== phnC, Phosphonates import ATP-binding protein PhnC, Staphylococcus aureus [Q2FKB7] ==

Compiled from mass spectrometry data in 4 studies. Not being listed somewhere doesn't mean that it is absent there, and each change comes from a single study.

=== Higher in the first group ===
- ciprofloxacin-resistant vs ciprofloxacin-sensitive strain, both in TSB medium — ciprofloxacin-resistant Staphylococcus aureus (strain NCTC 8325 background) vs ciprofloxacin-sensitive Staphylococcus aureus (strain NCTC 8325 background) — 4.3x (n=3)
- monensin-resistant mutant 3 vs susceptible parent strain — Staphylococcus aureus USA300 JE2 strains grown in Mueller-Hinton broth — 1.3x (n=2)
- 6 µM L15 (5 h) vs DMSO — Staphylococcus aureus USA300 Lac (JE2) cells — quantified only in 6 µM L15 (n=4)

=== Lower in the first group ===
- 16 h vs 3 h of growth — cells of Staphylococcus aureus USA300 LAC grown in TSB — 2x (n=4)